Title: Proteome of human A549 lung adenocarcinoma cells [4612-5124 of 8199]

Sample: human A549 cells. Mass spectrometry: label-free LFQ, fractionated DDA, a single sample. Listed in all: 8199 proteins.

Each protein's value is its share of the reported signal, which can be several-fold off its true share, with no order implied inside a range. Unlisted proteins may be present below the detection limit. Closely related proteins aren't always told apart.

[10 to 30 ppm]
- ACADS (Short-chain specific acyl-CoA dehydrogenase, mitochondrial)
- APAF1 (Apoptotic protease-activating factor 1)
- ARHGAP29 (Rho GTPase-activating protein 29)
- ARIH2 (E3 ubiquitin-protein ligase ARIH2)
- ARL8A (ADP-ribosylation factor-like protein 8A)
- BRD7 (Bromodomain-containing protein 7)
- CALCOCO2 (Calcium-binding and coiled-coil domain-containing protein 2)
- CCDC91 (Coiled-coil domain-containing protein 91)
- CDC26 (Anaphase-promoting complex subunit CDC26)
- CEP250 (Centrosome-associated protein CEP250)
- CHCHD1 (Small ribosomal subunit protein mS37)
- CHM (Rab proteins geranylgeranyltransferase component A 1)
- CNPY4 (Protein canopy homolog 4)
- CTDSPL2 (CTD small phosphatase-like protein 2)
- CXXC1 (CXXC-type zinc finger protein 1)
- CYFIP2 (Cytoplasmic FMR1-interacting protein 2)
- DCP1B (mRNA-decapping enzyme 1B)
- DDX59 (Probable ATP-dependent RNA helicase DDX59)
- DIP2A (Disco-interacting protein 2 homolog A)
- EIF4ENIF1 (Eukaryotic translation initiation factor 4E transporter)
- ESPN (Espin)
- FASTKD1 (FAST kinase domain-containing protein 1, mitochondrial)
- FHIP2B (FHF complex subunit HOOK-interacting protein 2B)
- GALC (Galactocerebrosidase)
- GFM2 (Ribosome-releasing factor 2, mitochondrial)
- GPCPD1 (Glycerophosphocholine phosphodiesterase GPCPD1)
- GPRC5C (G-protein coupled receptor family C group 5 member C)
- GRB7 (Growth factor receptor-bound protein 7)
- GSPT2 (Eukaryotic peptide chain release factor GTP-binding subunit ERF3B)
- HAUS7 (HAUS augmin-like complex subunit 7)
- HDAC3 (Histone deacetylase 3)
- HSD17B8 ((3R)-3-hydroxyacyl-CoA dehydrogenase)
- HSP90AA4P (Putative heat shock protein HSP 90-alpha A4)
- IMPA2 (Inositol monophosphatase 2)
- KHDC4 (KH homology domain-containing protein 4)
- KIF16B (Kinesin-like protein KIF16B)
- KMT2B (Histone-lysine N-methyltransferase 2B)
- LAGE3 (EKC/KEOPS complex subunit LAGE3)
- LSM14B (Protein LSM14 homolog B)
- MAEA (E3 ubiquitin-protein transferase MAEA)
- MAP4K3 (Mitogen-activated protein kinase kinase kinase kinase 3)
- MBLAC2 (Acyl-coenzyme A thioesterase MBLAC2)
- MCEE (Methylmalonyl-CoA epimerase, mitochondrial)
- MED24 (Mediator of RNA polymerase II transcription subunit 24)
- MFN1 (Mitofusin-1)
- MGAT2 (Alpha-1,6-mannosyl-glycoprotein 2-beta-N-acetylglucosaminyltransferase)
- MID1IP1 (Mid1-interacting protein 1)
- MMP24OS (Protein MMP24OS)
- MOSPD2 (Motile sperm domain-containing protein 2)
- MTG1 (Mitochondrial GTPase 1)
- MTR (Methionine synthase)
- ND1 (NADH-ubiquinone oxidoreductase chain 1)
- NSMCE2 (E3 SUMO-protein ligase NSE2)
- NUDT16L1 (Tudor-interacting repair regulator protein)
- NUSAP1 (Nucleolar and spindle-associated protein 1)
- PAK1IP1 (p21-activated protein kinase-interacting protein 1)
- PDE3A (cGMP-inhibited 3',5'-cyclic phosphodiesterase 3A)
- PEA15 (Astrocytic phosphoprotein PEA-15)
- PHKG2 (Phosphorylase b kinase gamma catalytic chain, liver/testis isoform)
- PLXNA2 (Plexin-A2)
- POGLUT1 (Protein O-glucosyltransferase 1)
- PON3 (Serum paraoxonase/lactonase 3)
- POU2F1 (POU domain, class 2, transcription factor 1)
- PPP1R11 (E3 ubiquitin-protein ligase PPP1R11)
- PPP2CB (Serine/threonine-protein phosphatase 2A catalytic subunit beta isoform)
- PTCD1 (Pentatricopeptide repeat-containing protein 1, mitochondrial)
- PTDSS2 (Phosphatidylserine synthase 2)
- PTPRF (Receptor-type tyrosine-protein phosphatase F)
- RARS2 (Probable arginine--tRNA ligase, mitochondrial)
- RB1CC1 (RB1-inducible coiled-coil protein 1)
- RILPL1 (RILP-like protein 1)
- RIOK2 (Serine/threonine-protein kinase RIO2)
- RPUSD3 (Mitochondrial mRNA pseudouridine synthase RPUSD3)
- RSBN1L (Lysine-specific demethylase RSBN1L)
- RSRC1 (Serine/Arginine-related protein 53)
- SERPINB8 (Serpin B8)
- SETD2 (Histone-lysine N-methyltransferase SETD2)
- SGSH (N-sulphoglucosamine sulphohydrolase)
- SIGMAR1 (Sigma non-opioid intracellular receptor 1)
- SIRPA/SIRPB1 (Tyrosine-protein phosphatase non-receptor type substrate 1)
- SIRT3 (NAD-dependent protein deacetylase sirtuin-3, mitochondrial)
- SNCG (Gamma-synuclein)
- SPPL2A (Signal peptide peptidase-like 2A)
- SRR (Serine racemase)
- STAMBPL1 (AMSH-like protease)
- STAT5A (Signal transducer and activator of transcription 5A)
- TBC1D22A (TBC1 domain family member 22A)
- TCEAL3/TCEAL6 (Transcription elongation factor A protein-like 3)
- TPBG (Trophoblast glycoprotein)
- TSEN54 (tRNA-splicing endonuclease subunit Sen54)
- TSPAN6 (Tetraspanin-6)
- UBR3 (E3 ubiquitin-protein ligase UBR3)
- UNK (RING finger protein unkempt homolog)
- UXS1 (UDP-glucuronic acid decarboxylase 1)
- VANGL1 (Vang-like protein 1)
- VEZT (Vezatin)
- VPS39 (Vam6/Vps39-like protein)
- VPS72 (Vacuolar protein sorting-associated protein 72 homolog)
- WDR91 (WD repeat-containing protein 91)
- ZDHHC13 (Palmitoyltransferase ZDHHC13)
- ZMYM2 (Zinc finger MYM-type protein 2)
- ZNF280C (Zinc finger protein 280C)

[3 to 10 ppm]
- A8K0P2 (inorganic diphosphatase)
- ABCB8 (Mitochondrial potassium channel ATP-binding subunit)
- ABI2 (Abl interactor 2)
- ACTR8 (Actin-related protein 8)
- AGPAT2 (1-acyl-sn-glycerol-3-phosphate acyltransferase beta)
- AJUBA (LIM domain-containing protein ajuba)
- ALG9 (Alpha-1,2-mannosyltransferase ALG9)
- ANAPC4 (Anaphase-promoting complex subunit 4)
- ANKRD2 (Ankyrin repeat domain-containing protein 2)
- ANKRD27 (Ankyrin repeat domain-containing protein 27)
- ANKRD54 (Ankyrin repeat domain-containing protein 54)
- AP4E1 (AP-4 complex subunit epsilon-1)
- APC (Adenomatous polyposis coli protein)
- APOBEC3B (DNA dC->dU-editing enzyme APOBEC-3B)
- APOD (Apolipoprotein D)
- ARAF (Serine/threonine-protein kinase A-Raf)
- ARB2A (Cotranscriptional regulator ARB2A)
- ARMC1 (Armadillo repeat-containing protein 1)
- ARMC8 (Armadillo repeat-containing protein 8)
- ARMH3 (Armadillo-like helical domain-containing protein 3)
- ASRGL1 (Isoaspartyl peptidase/L-asparaginase)
- ATG2A (Autophagy-related protein 2 homolog A)
- ATP5IF1 (ATPase inhibitor, mitochondrial)
- ATP8B1 (Phospholipid-transporting ATPase IC)
- ATP9A (Probable phospholipid-transporting ATPase IIA)
- ATR (Serine/threonine-protein kinase ATR)
- ATXN3 (Ataxin-3)
- B3GLCT (Beta-1,3-glucosyltransferase)
- B4DHM5 (Phosphoglycerate kinase)
- B4DM08 (Cytochrome c oxidase assembly factor 6 homolog)
- B4DN17 (Methenyltetrahydrofolate synthase domain-containing protein)
- B4DS79 (cDNA FLJ56828, highly similar to Adapter-relatedprotein complex 1 beta-1 subunit)
- B4E2P4 (cDNA FLJ58474, highly similar to Xaa-Pro aminopeptidase 1)
- B7Z4C7 (cDNA FLJ57321, moderately similar to Moesin)
- BCAR3 (Breast cancer anti-estrogen resistance protein 3)
- BCKDHB (2-oxoisovalerate dehydrogenase subunit beta, mitochondrial)
- BCL10 (B-cell lymphoma/leukemia 10)
- BECN1 (Beclin-1)
- BLOC1S3 (Biogenesis of lysosome-related organelles complex 1 subunit 3)
- BORCS5 (BLOC-1-related complex subunit 5)
- BORCS7 (BLOC-1-related complex subunit 7)
- BRAP (BRCA1-associated protein)
- BRCA1 (Breast cancer type 1 susceptibility protein)
- BUB1B (Mitotic checkpoint serine/threonine-protein kinase BUB1 beta)
- BUD13 (BUD13 homolog)
- C5orf22 (UPF0489 protein C5orf22)
- CAAP1 (Caspase activity and apoptosis inhibitor 1)
- CACTIN (Splicing factor Cactin)
- CADM4 (Cell adhesion molecule 4)
- CAMSAP3 (Calmodulin-regulated spectrin-associated protein 3)
- CANT1 (Soluble calcium-activated nucleotidase 1)
- CBLB (E3 ubiquitin-protein ligase CBL-B)
- CBLL1 (E3 ubiquitin-protein ligase Hakai)
- CBR4 (3-oxoacyl-[acyl-carrier-protein] reductase)
- CC2D1B (Coiled-coil and C2 domain-containing protein 1B)
- CCDC59 (Thyroid transcription factor 1-associated protein 26)
- CCDC90B (Coiled-coil domain-containing protein 90B, mitochondrial)
- CCNB1 (G2/mitotic-specific cyclin-B1)
- CCNL1 (Cyclin-L1)
- CD14 (Monocyte differentiation antigen CD14)
- CD99L2 (CD99 antigen-like protein 2)
- CDCA2 (Cell division cycle-associated protein 2)
- CDK5RAP1 (Mitochondrial tRNA methylthiotransferase CDK5RAP1)
- CDK5RAP2 (CDK5 regulatory subunit-associated protein 2)
- CDR2L (Cerebellar degeneration-related protein 2-like)
- CENPC (Centromere protein C)
- CEP112 (Centrosomal protein of 112 kDa)
- CEP85 (Centrosomal protein of 85 kDa)
- CFAP36 (Cilia- and flagella-associated protein 36)
- CHDH (Choline dehydrogenase, mitochondrial)
- CHST3 (Carbohydrate sulfotransferase 3)
- CIZ1 (Cip1-interacting zinc finger protein)
- CLASRP (CLK4-associating serine/arginine rich protein)
- CLP1 (Polyribonucleotide 5'-hydroxyl-kinase Clp1)
- CNNM4 (Metal transporter CNNM4)
- CNTNAP1 (Contactin-associated protein 1)
- COA7 (Cytochrome c oxidase assembly factor 7)
- COG8 (Conserved oligomeric Golgi complex subunit 8)
- COL5A2 (Collagen alpha-2(V) chain)
- COMMD1 (COMM domain-containing protein 1)
- COMMD2 (COMM domain-containing protein 2)
- COPRS (Coordinator of PRMT5 and differentiation stimulator)
- COQ3 (Ubiquinone biosynthesis O-methyltransferase, mitochondrial)
- COQ8A (Atypical kinase COQ8A, mitochondrial)
- CP (Ceruloplasmin)
- CPNE8 (Copine-8)
- CRIPT (Cysteine-rich PDZ-binding protein)
- CRYL1 (Lambda-crystallin homolog)
- CTU1 (Cytoplasmic tRNA 2-thiolation protein 1)
- CTU2 (Cytoplasmic tRNA 2-thiolation protein 2)
- CWC15 (Spliceosome-associated protein CWC15 homolog)
- CWC25 (Pre-mRNA-splicing factor CWC25 homolog)
- CYB5R4 (Cytochrome b5 reductase 4)
- DAG1 (Dystroglycan 1)
- DCAF11 (DDB1- and CUL4-associated factor 11)
- DCAKD (Dephospho-CoA kinase domain-containing protein)
- DDA1 (DET1- and DDB1-associated protein 1)
- DDR2 (Discoidin domain-containing receptor 2)
- DHRS7B (Dehydrogenase/reductase SDR family member 7B)
- DHRSX (Polyprenol dehydrogenase)
- DHX32 (Putative pre-mRNA-splicing factor ATP-dependent RNA helicase DHX32)
- DHX40 (Probable ATP-dependent RNA helicase DHX40)
- DIAPH3 (Protein diaphanous homolog 3)
- DKK1 (Dickkopf-related protein 1)
- DLGAP4 (Disks large-associated protein 4)
- DNAJB14 (DnaJ homolog subfamily B member 14)
- DNAJC12 (DnaJ homolog subfamily C member 12)
- DNAJC17 (DnaJ homolog subfamily C member 17)
- DNAJC21 (DnaJ homolog subfamily C member 21)
- DNASE2 (Deoxyribonuclease-2-alpha)
- DOP1B (Protein DOP1B)
- DPCD (Protein DPCD)
- DPH1 (2-(3-amino-3-carboxypropyl)histidine synthase subunit 1)
- DPP8 (Dipeptidyl peptidase 8)
- DPYSL4 (Dihydropyrimidinase-related protein 4)
- DUSP11 (RNA/RNP complex-1-interacting phosphatase)
- DYRK1A (Dual specificity tyrosine-phosphorylation-regulated kinase 1A)
- E2k (Dihydrolipoyllysine-residue succinyltransferase component of 2-oxoglutarate dehydrogenase complex, mitochondrial)
- EEPD1 (Endonuclease/exonuclease/phosphatase family domain-containing protein 1)
- EI24 (Etoposide-induced protein 2.4 homolog)
- EIF4EBP2 (Eukaryotic translation initiation factor 4E-binding protein 2)
- ELF1 (ETS-related transcription factor Elf-1)
- EP300 (Histone acetyltransferase p300)
- ERCC5 (DNA excision repair protein ERCC-5)
- ETNK1 (Ethanolamine kinase 1)
- EXT2 (Exostosin-2)
- FAM118B (Protein FAM118B)
- FAM83D (Protein FAM83D)
- FBXO7 (F-box only protein 7)
- FCF1 (rRNA-processing protein FCF1 homolog)
- FGD4 (FYVE, RhoGEF and PH domain-containing protein 4)
- FLVCR1 (Choline/ethanolamine transporter FLVCR1)
- FLYWCH1 (FLYWCH-type zinc finger-containing protein 1)
- FN3K (Fructosamine-3-kinase)
- FNBP1 (Formin-binding protein 1)
- FOXA2 (Hepatocyte nuclear factor 3-beta)
- FUCA2 (Plasma alpha-L-fucosidase)
- FUT8 (Alpha-(1,6)-fucosyltransferase)
- GABPB1 (GA-binding protein subunit beta-1)
- GATM (Glycine amidinotransferase, mitochondrial)
- GCDH (Glutaryl-CoA dehydrogenase, mitochondrial)
- GCFC2 (Intron Large complex component GCFC2)
- GGA1 (ADP-ribosylation factor-binding protein GGA1)
- GIGYF1 (GRB10-interacting GYF protein 1)
- GJA1 (Gap junction alpha-1 protein)
- GM2A (Ganglioside GM2 activator)
- GNPDA2 (Glucosamine-6-phosphate deaminase 2)
- GPAT4 (Glycerol-3-phosphate acyltransferase 4)
- GPT2 (Alanine aminotransferase 2)
- GPX4 (Phospholipid hydroperoxide glutathione peroxidase GPX4)
- GRN (Progranulin)
- GTF2A1 (Transcription initiation factor IIA subunit 1)
- GTF2A2 (Transcription initiation factor IIA subunit 2)
- GTF2H1 (General transcription factor IIH subunit 1)
- GTPBP6 (Putative GTP-binding protein 6)
- HAUS1 (HAUS augmin-like complex subunit 1)
- HAUS4 (HAUS augmin-like complex subunit 4)
- HAUS5 (HAUS augmin-like complex subunit 5)
- HDAC8 (Histone deacetylase 8)
- HELZ2 (3'-5' exoribonuclease HELZ2)
- HIF1AN (Hypoxia-inducible factor 1-alpha inhibitor)
- HIRIP3 (HIRA-interacting protein 3)
- HMGCL (Hydroxymethylglutaryl-CoA lyase, mitochondrial)
- HNF1B (Hepatocyte nuclear factor 1-beta)
- HNF4A (Hepatocyte nuclear factor 4-alpha)
- HSD17B7 (3-keto-steroid reductase/17-beta-hydroxysteroid dehydrogenase 7)
- HUS1 (Checkpoint protein HUS1)
- IBTK (Inhibitor of Bruton tyrosine kinase)
- IER3IP1 (Immediate early response 3-interacting protein 1)
- IFIT5 (Interferon-induced protein with tetratricopeptide repeats 5)
- IFT172 (Intraflagellar transport protein 172 homolog)
- INCENP (Inner centromere protein)
- INTS10 (Integrator complex subunit 10)
- IQSEC1 (IQ motif and SEC7 domain-containing protein 1)
- IQSEC2 (IQ motif and SEC7 domain-containing protein 2)
- ISCA1 (Iron-sulfur cluster assembly 1 homolog, mitochondrial)
- ISG15 (Ubiquitin-like protein ISG15)
- JMJD1C (Probable JmjC domain-containing histone demethylation protein 2C)
- JUND (Transcription factor JunD)
- KAT8 (Histone acetyltransferase KAT8)
- KCT2 (Keratinocyte-associated transmembrane protein 2)
- KCTD15 (BTB/POZ domain-containing protein KCTD15)
- KCTD5 (BTB/POZ domain-containing protein KCTD5)
- KHNYN (Protein KHNYN)
- KIAA1143 (Uncharacterized protein KIAA1143)
- KIF15 (Kinesin-like protein KIF15)
- KIF5A (Kinesin heavy chain isoform 5A)
- KIFAP3 (Kinesin-associated protein 3)
- KMT2C (Histone-lysine N-methyltransferase 2C)
- KRT16 (Keratin, type I cytoskeletal 16)
- LDAH (Lipid droplet-associated hydrolase)
- LDLR (Low-density lipoprotein receptor)
- LENG1 (Leukocyte receptor cluster member 1)
- LENG8 (Leukocyte receptor cluster member 8)
- LPIN1 (Phosphatidate phosphatase LPIN1)
- LRP6 (Low-density lipoprotein receptor-related protein 6)
- LRRC8D (Volume-regulated anion channel subunit LRRC8D)
- LYRM4 (LYR motif-containing protein 4)
- MALSU1 (Mitochondrial assembly of ribosomal large subunit protein 1)
- MAP1A (Microtubule-associated protein 1A)
- MAPK9 (Mitogen-activated protein kinase 9)
- MARK3 (MAP/microtubule affinity-regulating kinase 3)
- MARS2 (Methionine--tRNA ligase, mitochondrial)
- MBD3 (Methyl-CpG-binding domain protein 3)
- ME3 (NADP-dependent malic enzyme, mitochondrial)
- MECR (Enoyl-[acyl-carrier-protein] reductase, mitochondrial)
- MED16 (Mediator of RNA polymerase II transcription subunit 16)
- MED20 (Mediator of RNA polymerase II transcription subunit 20)
- MED25 (Mediator of RNA polymerase II transcription subunit 25)
- MED4 (Mediator of RNA polymerase II transcription subunit 4)
- MED8 (Mediator of RNA polymerase II transcription subunit 8)
- MEF2D (Myocyte-specific enhancer factor 2D)
- MEN1 (Menin)
- METTL2B (tRNA N(3)-cytidine methyltransferase METTL2B)
- MFGE8 (Lactadherin)
- MFSD10 (Major facilitator superfamily domain-containing protein 10)
- Mgu (Uroporphyrinogen-III synthase)
- MICAL1 ([F-actin]-monooxygenase MICAL1)
- MICAL2 ([F-actin]-monooxygenase MICAL2)
- MIDEAS (Mitotic deacetylase-associated SANT domain protein)
- MIER1 (Mesoderm induction early response protein 1)
- MOCS3 (Adenylyltransferase and sulfurtransferase MOCS3)
- MPHOSPH6 (M-phase phosphoprotein 6)
- MRTFA (Myocardin-related transcription factor A)
- MSI1 (RNA-binding protein Musashi homolog 1)
- MT-ND4 (NADH-ubiquinone oxidoreductase chain 4)
- MTM1 (Myotubularin)
- MTMR6 (Phosphatidylinositol-3,5-bisphosphate 3-phosphatase MTMR6)
- MTMR9 (Myotubularin-related protein 9)
- MTRR (Methionine synthase reductase)
- MUC13 (Mucin-13)
- N4BP1 (NEDD4-binding protein 1)
- NAA16 (N-alpha-acetyltransferase 16, NatA auxiliary subunit)
- NAA38 (N-alpha-acetyltransferase 38, NatC auxiliary subunit)
- NAT14 (Probable N-acetyltransferase 14)
- NBEAL1 (Neurobeachin-like protein 1)
- NEU1 (Sialidase-1)
- NF2 (Merlin)
- NFATC2IP (NFATC2-interacting protein)
- NFRKB (Nuclear factor related to kappa-B-binding protein)
- NFXL1 (NF-X1-type zinc finger protein NFXL1)
- NGLY1 (Peptide-N(4)-(N-acetyl-beta-glucosaminyl)asparagine amidase)
- NIBAN1 (Protein Niban 1)
- NOGOC (Reticulon)
- NRP2 (Neuropilin-2)
- NSUN4 (5-cytosine rRNA methyltransferase NSUN4)
- NUDT4 (Diphosphoinositol polyphosphate phosphohydrolase 2)
- NXT1 (NTF2-related export protein 1)
- ORMDL2 (ORM1-like protein 2)
- OXLD1 (Oxidoreductase-like domain-containing protein 1)
- OXNAD1 (Oxidoreductase NAD-binding domain-containing protein 1)
- OXR1 (Oxidation resistance protein 1)
- P3H4 (Endoplasmic reticulum protein SC65)
- PALM2AKAP2 (PALM2 and AKAP2 fusion)
- PATZ1 (POZ-, AT hook-, and zinc finger-containing protein 1)
- PDE6D (Retinal rod rhodopsin-sensitive cGMP 3',5'-cyclic phosphodiesterase subunit delta)
- PDE8A (High affinity cAMP-specific and IBMX-insensitive 3',5'-cyclic phosphodiesterase 8A)
- PDLIM5 (PDZ and LIM domain protein 5)
- PEX1 (Peroxisomal ATPase PEX1)
- PEX13 (Peroxisomal membrane protein PEX13)
- PFKFB2 (6-phosphofructo-2-kinase/fructose-2,6-bisphosphatase 2)
- PGGT1B (Geranylgeranyl transferase type-1 subunit beta)
- PHC3 (Polyhomeotic-like protein 3)
- PI4KB (Phosphatidylinositol 4-kinase beta)
- PIAS1 (E3 SUMO-protein ligase PIAS1)
- PIBF1 (Progesterone-induced-blocking factor 1)
- PIEZO1 (Piezo-type mechanosensitive ion channel component 1)
- PIGG (GPI ethanolamine phosphate transferase 2, catalytic subunit)
- PIGO (GPI ethanolamine phosphate transferase 3, catalytic subunit)
- PIP4P1 (Type 1 phosphatidylinositol 4,5-bisphosphate 4-phosphatase)
- PLD2 (Phospholipase D2)
- PLEKHG2 (Pleckstrin homology domain-containing family G member 2)
- PLGRKT (Plasminogen receptor (KT))
- PLXNA1 (Plexin-A1)
- PMS1 (PMS1 protein homolog 1)
- POLR3D (DNA-directed RNA polymerase III subunit RPC4)
- POLR3E (DNA-directed RNA polymerase III subunit RPC5)
- POP4 (Ribonuclease P protein subunit p29)
- PPIC (Peptidyl-prolyl cis-trans isomerase C)
- PPM1H (Protein phosphatase 1H)
- PPP4R3B (Serine/threonine-protein phosphatase 4 regulatory subunit 3B)
- PRKRIP1 (PRKR-interacting protein 1)
- PRPF18 (Pre-mRNA-splicing factor 18)
- PSMG3 (Proteasome assembly chaperone 3)
- PTEN (Phosphatidylinositol 3,4,5-trisphosphate 3-phosphatase and dual-specificity protein phosphatase PTEN)
- PTPN14 (Tyrosine-protein phosphatase non-receptor type 14)
- Q59FZ8 (LIM and SH3 domain protein 1)
- Q6ZNF7 (cDNA FLJ16146 fis, clone BRAMY2040159, highly similar to Homo sapiens MRIP-1 mRNA)
- Q8IUI2 (MAZ protein)
- QRSL1 (Glutamyl-tRNA(Gln) amidotransferase subunit A, mitochondrial)
- RAB12 (Ras-related protein Rab-12)
- RAB24 (Ras-related protein Rab-24)
- RAD18 (E3 ubiquitin-protein ligase RAD18)
- RALGAPB (Ral GTPase-activating protein subunit beta)
- RANBP10 (Ran-binding protein 10)
- RAP1A (Ras-related protein Rap-1A)
- RBKS (Ribokinase)
- RBM15B (Putative RNA-binding protein 15B)
- RBM45 (RNA-binding protein 45)
- RBM4B (RNA-binding protein 4B)
- RBMS1 (RNA-binding motif, single-stranded-interacting protein 1)
- RCCD1 (RCC1 domain-containing protein 1)
- RECQL5 (ATP-dependent DNA helicase Q5)
- REL (Proto-oncogene c-Rel)
- RETREG2 (Reticulophagy regulator 2)
- RFTN1 (Raftlin)
- RIN1 (Ras and Rab interactor 1)
- RIOK1 (Serine/threonine-protein kinase RIO1)
- RNASEH2C (Ribonuclease H2 subunit C)
- RNF121 (E3 ubiquitin ligase RNF121)
- RNF126 (E3 ubiquitin-protein ligase RNF126)
- RNF14 (E3 ubiquitin-protein ligase RNF14)
- RPP25 (Ribonuclease P protein subunit p25)
- RPP25L (Ribonuclease P protein subunit p25-like protein)
- RRAGA (Ras-related GTP-binding protein A)
- RRAGC/RRAGD (Ras-related GTP-binding protein C)
- RTN4IP1 (NAD(P)H oxidoreductase RTN4IP1, mitochondrial)
- RUSC1 (RUN and SH3 domain containing 1)
- RXRB (Retinoic acid receptor RXR-beta)
- SAP30 (Histone deacetylase complex subunit SAP30)
- SEZ6L2 (Seizure 6-like protein 2)
- SGTB (Small glutamine-rich tetratricopeptide repeat-containing protein beta)
- SHANK2 (SH3 and multiple ankyrin repeat domains protein 2)
- SLC35E1 (Solute carrier family 35 member E1)
- SLFN11 (Schlafen family member 11)
- SMARCAD1 (SWI/SNF-related matrix-associated actin-dependent regulator of chromatin subfamily A containing DEAD/H box 1)
- SMIM12 (Small integral membrane protein 12)
- SMYD3 (Histone-lysine N-methyltransferase SMYD3)
- SNAP25 (Synaptosomal-associated protein 25)
- SNF8 (Vacuolar-sorting protein SNF8)
- SNIP1 (Smad nuclear-interacting protein 1)
- SNRNP27 (U4/U6.U5 small nuclear ribonucleoprotein 27 kDa protein)
- SOAT1 (Sterol O-acyltransferase 1)
- SPRYD7 (SPRY domain-containing protein 7)
- STK11IP (Serine/threonine-protein kinase 11-interacting protein)
- STRIP1 (Striatin-interacting protein 1)
- SUDS3 (Sin3 histone deacetylase corepressor complex component SDS3)
- SURF2 (Surfeit locus protein 2)
- TADA3 (Transcriptional adapter 3)
- TAF10 (Transcription initiation factor TFIID subunit 10)
- TAF9 (Transcription initiation factor TFIID subunit 9)
- TANGO6 (Transport and Golgi organization protein 6 homolog)
- TBC1D2 (TBC1 domain family member 2A)
- TBC1D24 (TBC1 domain family member 24)
- TBC1D8 (TBC1 domain family member 8)
- TBL1X (F-box-like/WD repeat-containing protein TBL1X)
- TCF20 (Transcription factor 20)
- TDP2 (Tyrosyl-DNA phosphodiesterase 2)
- TDRD7 (Tudor domain-containing protein 7)
- TENT4B (Terminal nucleotidyltransferase 4B)
- TEX2 (Testis-expressed protein 2)
- THTPA (Thiamine-triphosphatase)
- TLCD1 (TLC domain-containing protein 1)
- TMBIM6 (Bax inhibitor 1)
- TMED1 (Transmembrane emp24 domain-containing protein 1)
- TMEM160 (Transmembrane protein 160)
- TMEM192 (Transmembrane protein 192)
- TMEM201 (Transmembrane protein 201)
- TMEM9 (Proton-transporting V-type ATPase complex assembly regulator TMEM9)
- TMX4 (Thioredoxin-related transmembrane protein 4)
- TNS2 (Tensin-2)
- TONSL (Tonsoku-like protein)
- TPPP3 (Tubulin polymerization-promoting protein family member 3)
- TRABD (TraB domain-containing protein)
- TRAPPC11 (Trafficking protein particle complex subunit 11)
- TRIM27 (Zinc finger protein RFP)
- TRIM3 (Tripartite motif-containing protein 3)
- TRMT1 (tRNA (guanine(26)-N(2))-dimethyltransferase)
- TRMT2A (tRNA (uracil-5-)-methyltransferase homolog A)
- TRMT2B (tRNA (uracil-5-)-methyltransferase homolog B)
- TSC22D1 (TSC22 domain family protein 1)
- TSPAN14 (Tetraspanin-14)
- TSR2 (Pre-rRNA-processing protein TSR2 homolog)
- TTF2 (Transcription termination factor 2)
- TUFT1 (Tuftelin)
- TVP23B/TVP23C (Golgi apparatus membrane protein TVP23 homolog B)
- TXNDC15 (Thioredoxin domain-containing protein 15)
- TYSND1 (Peroxisomal leader peptide-processing protease)
- UBL7 (Ubiquitin-like protein 7)
- UCKL1 (Uridine-cytidine kinase-like 1)
- UHRF2 (E3 ubiquitin-protein ligase UHRF2)
- UQCC1 (Ubiquinol-cytochrome c reductase complex assembly factor 1)
- USE1 (Vesicle transport protein USE1)
- USP32 (Ubiquitin carboxyl-terminal hydrolase 32)
- VEZF1 (Vascular endothelial zinc finger 1)
- VTI1A (Vesicle transport through interaction with t-SNAREs homolog 1A)
- WASF1 (Actin-binding protein WASF1)
- WASHC2C (WASH complex subunit 2C)
- WDR13 (WDR13)
- WDR35 (WD repeat-containing protein 35)
- WDR6 (tRNA (34-2'-O)-methyltransferase regulator WDR6)
- WDR73 (Integrator complex assembly factor WDR73)
- WFS1 (Wolframin)
- WIPF2 (WAS/WASL-interacting protein family member 2)
- WWC1 (Protein KIBRA)
- XPO6 (Exportin-6)
- YTHDF1 (YTH domain-containing family protein 1)
- ZC2HC1A (Zinc finger C2HC domain-containing protein 1A)
- ZC3H7B (Zinc finger CCCH domain-containing protein 7B)
- ZCCHC3 (Zinc finger CCHC domain-containing protein 3)
- ZFAND6 (AN1-type zinc finger protein 6)
- ZFP36L2 (mRNA decay activator protein ZFP36L2)
- ZNF143 (Zinc finger protein 143)
- ZNF318 (Zinc finger protein 318)
- ZNF384 (Zinc finger protein 384)
- ZNF428 (Zinc finger protein 428)
- ZNF593 (Zinc finger protein 593)
- ZNF618 (Zinc finger protein 618)
- ZNF687 (Zinc finger protein 687)
- ZNF830 (Zinc finger protein 830)
- ZNG1B (Zinc-regulated GTPase metalloprotein activator 1B)